## cAMP-dependent protein kinase inhibitor alpha (Pkia) in Rattus norvegicus

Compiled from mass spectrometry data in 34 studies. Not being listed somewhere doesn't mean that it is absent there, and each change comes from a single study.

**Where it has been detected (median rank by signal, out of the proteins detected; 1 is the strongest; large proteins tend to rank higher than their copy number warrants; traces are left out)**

  cerebral cortex	#970 of 3900 (1 study)
  muscle	#720 of 1400 (1 study)
  skeletal muscle	#1000 of 2600 (2 studies, 460 to 1600)
  cortical neurons	#1500 of 4700 (1 study)
  left atrium	#1700 of 5600 (1 study)
  right atrium	#1800 of 5700 (1 study)
  cerebellar white matter	#1700 of 4900 (1 study)
  brain	#1500 of 3300 (5 studies, 1100 to 2100)
  cerebellum molecular layer	#1900 of 5100 (1 study)
  right ventricle	#1900 of 5300 (1 study)
  frontal cortex	#1800 of 4800 (1 study)
  visual cortex	#1200 of 1900 (1 study)
  medial amygdala	#1800 of 4500 (1 study)
  left ventricle	#2000 of 5400 (1 study)
  spinal cord	#2200 of 6000 (2 studies, 1500 to 2900)
  hippocampus	#2300 of 5600 (5 studies, 1500 to 4400)
  PC12 cells	#2000 of 3900 (1 study)
  heart	#2100 of 4000 (5 studies, 740 to 4500)
  cardiomyocytes	#2400 of 4000 (3 studies, 1200 to 3400)
  nucleus accumbens	#3100 of 5900 (2 studies, 2800 to 3300)
  neurointermediate lobe of pituitary	#4100 of 7300 (2 studies, 3300 to 4800)

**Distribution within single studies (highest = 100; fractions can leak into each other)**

  skeletal muscle 100, heart 51, brain 16
  skeletal muscle 100

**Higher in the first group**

  Rbm20 knockout vs wild type [ventricular heart tissue of 3-week-old rats]: 2.9x (n=8)

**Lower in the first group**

  Tbx18 transduction vs GFP transduction [neonatal rat ventricular myocytes in culture]: 1.3x (n=5)
  cryoapplication spinal cord injury site vs intact (15 h) [spinal cord of adult Sprague-Dawley rats]: 1.6x (n=2)

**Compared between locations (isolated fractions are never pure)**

  cardiac fibroblasts vs cardiomyocytes [Rattus norvegicus]: 4.7x lower (n=3)
  skeletal muscle vs liver, both fresh frozen [Rattus norvegicus]: quantified only in muscle frozen (n=4)
  skeletal muscle vs heart [Rattus norvegicus]: 2.3x higher (n=8, technical repeats)
  leg muscle vs kidney [Rattus norvegicus]: quantified only in leg muscle (n=4)